Title: PF3D7_1253400 (Acyl-CoA synthetase), Plasmodium falciparum

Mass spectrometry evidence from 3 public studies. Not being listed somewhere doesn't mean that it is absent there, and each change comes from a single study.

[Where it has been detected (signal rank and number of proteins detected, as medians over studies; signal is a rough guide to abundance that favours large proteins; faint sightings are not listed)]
- asexual blood stage (Plasmodium falciparum with Homo sapiens): no. 1500 of 5900 (1 study)
- cultured cells: no. 1900 of 3500 (1 study)
- gametocytes: no. 3000 of 4700 (1 study)